Title: pie-1 (Pharynx and intestine in excess protein 1), Caenorhabditis elegans

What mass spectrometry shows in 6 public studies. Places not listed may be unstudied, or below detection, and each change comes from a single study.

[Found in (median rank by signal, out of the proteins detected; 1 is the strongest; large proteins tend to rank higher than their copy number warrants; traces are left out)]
• whole body; rank 3200 of 5200 (3 studies, 1800 to 4100)
• young adult; rank 3600 of 5400 (1 study)

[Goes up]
• cisplatin (300 ug/ml, 6 h) vs untreated, in sek-1 mutants [1-day-old adult Caenorhabditis elegans sek-1 mutant worms]: 1.6x (n=4)

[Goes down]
• tif-1A RNAi vs control RNAi at adult day 12 [whole adult Caenorhabditis elegans worms fed E. coli HT115]: 2.6x (n=5)
• ncl-1 RNAi vs control RNAi at adult day 12 [whole adult Caenorhabditis elegans worms fed E. coli HT115]: 2.6x (n=5)
• metformin (100 mM) vs untreated, in wild-type worms [whole wild-type Caenorhabditis elegans worms grown on E. coli]: 1.9x (n=3)

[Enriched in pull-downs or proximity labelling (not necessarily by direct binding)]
• UV-crosslinked vs non-crosslinked oligo(dT) capture, vhl-1(ok161) mutant [oligo(dT) pull-downs from young adult vhl-1(ok161) mutant Caenorhabditis elegans worms]: 36x (n=2)